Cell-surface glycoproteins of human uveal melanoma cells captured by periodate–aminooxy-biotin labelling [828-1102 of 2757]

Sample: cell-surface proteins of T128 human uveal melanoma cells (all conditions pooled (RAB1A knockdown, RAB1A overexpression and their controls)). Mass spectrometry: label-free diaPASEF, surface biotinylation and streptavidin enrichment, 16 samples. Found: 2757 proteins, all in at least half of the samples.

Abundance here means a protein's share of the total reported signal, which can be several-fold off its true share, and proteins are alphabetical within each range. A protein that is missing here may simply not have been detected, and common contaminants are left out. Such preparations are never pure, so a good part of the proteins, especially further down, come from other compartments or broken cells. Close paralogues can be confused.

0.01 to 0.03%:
• AASDHPPT
• ABCB1
• ABCD3
• ABCF2
• ACE
• ACO2
• ACVR2A
• AGRN
• AHCYL1
• AK2
• ALDH2
• ANTXR2
• AP1G1
• AP2A1
• AP2B1
• AP3B1
• AP3M1
• ARFGAP1
• ARHGAP17
• ARMCX3
• ARPC4
• ATAD1
• ATG9A
• ATP13A3
• ATP5PD
• ATP6V1A
• ATXN10
• ATXN2L
• BOLA2
• CA12
• CANX
• CAPRIN1
• CARM1
• CBR1
• CD82
• CDC37
• CDH4
• CDK4
• CDK5
• CDON
• CELSR1
• CISD2
• CKAP4
• CKAP5
• CNOT1
• COL6A1
• COPB2
• COQ8A
• CPNE3
• CPSF6
• CTNNA1
• CUL1
• CUL4B
• DARS2
• DCBLD1
• DCTN1
• DDOST
• DDX20
• DIAPH1
• DNAAF5
• DSP
• DYNC1LI1
• DYNLL1
• EARS2
• EFTUD2
• EIF2B1
• EIF2B3
• EIF2B4
• EIF2S2
• EIF3B
• EIF4E
• EIF4G2
• EIF5A
• EIF5B
• ELAVL1
• EMC1
• EMC8
• ERG28
• ETFA
• FAM171A1
• FDFT1
• FGFR1
• FN3KRP
• FZD3
• G3BP1
• GDI2
• GET3
• GFM1
• GFPT1
• GMPPA
• GNB1L
• GNB2
• GOLM1
• GPR50
• GPX4
• GSK3B
• HNRNPD
• HNRNPF
• HSDL1
• HSP90AB2P
• HSPA4L
• IDE
• IDH1
• IDH3B
• IFNAR1
• IGF2
• IL10RB
• IL17RA
• ILF3
• ILKAP
• ILVBL
• IQGAP1
• ITGA9
• JUP
• KHDRBS1
• KIAA0319L
• KIF11
• KIFBP
• LAMA1
• LAP3
• LARP1
• LARS2
• LRFN3
• LRP1
• LRP6
• LRRC47
• LYPLAL1
• MAEA
• MAGED2
• MAT2B
• MBNL1/MBNL2
• MCCC2
• MCTS1
• MDH2
• MRPL37
• MRPS18A
• MSH2
• MTREX
• MYH9
• MYO1B
• MYORG
• NAP1L1
• NCAPG
• NCBP1
• NDUFA10
• NDUFA9
• NDUFB4
• NDUFS7
• NID1
• NIPSNAP1
• NLGN2
• NME1
• NOB1
• NONO
• NOTCH1
• NUP205
• OGA
• OGT
• ORAI1
• OSGEP
• P2RY1
• PABPC1
• PAPSS1
• PARK7
• PCCB
• PDE12
• PDXP
• PES1
• PFAS
• PFKL
• PFKM
• PFN1
• PGAP6
• PGLS
• PGRMC1
• PMPCB
• POR
• PPA2
• PPIB
• PPME1
• PREB
• PREP
• PRKAA2
• PRPSAP2
• PRRC2A
• PSMD12
• PSMD14
• PSMD2
• PSMD6
• PSMD8
• PTBP1
• PYGB
• QNG1
• QSOX1
• RAB13
• RAB21
• RAB7A
• RANBP2
• RDX
• RFC2
• RFT1
• RNH1
• ROCK1
• RPAP1
• RPL37A
• RPL5
• RPS21
• RTN3
• RTN4RL2
• S1PR2
• SAMHD1
• SEC11A
• SEMA4D
• SEPTIN7
• SERPINH1
• SLC22A23
• SLC25A22
• SLC27A4
• SLC35B2
• SLC9A6
• SLCO4A1
• SMARCA5
• SMC1A
• SMCHD1
• SNRNP200
• SNRNP40
• SNRPN/SNRPB
• SNX27
• SPPL2A
• SPPL2B
• SRM
• SRP72
• STK26
• SUCLG1
• SUCLG2
• TARDBP
• TARS2
• TBRG4
• TCAF1
• TCOF1
• TGFBR1
• THEM6
• TIMM44
• TLE3
• TM9SF2
• TMEM248
• TMEM63B
• TMX1
• TNPO3
• TRMT1
• TRMT10C
• TSFM
• TTC4
• TTLL12
• TUBGCP2
• TYMS
• TYRO3
• UBAP2L
• UBE2I
• UBE2N
• UBE2O
• UBR4
• UCHL5
• ULBP2
• UPF1
• USO1
• USP9X
• VASN
• VAT1
• XPO5
• XPOT
• YARS1
• YRDC
• ZC3H15
• ZNF503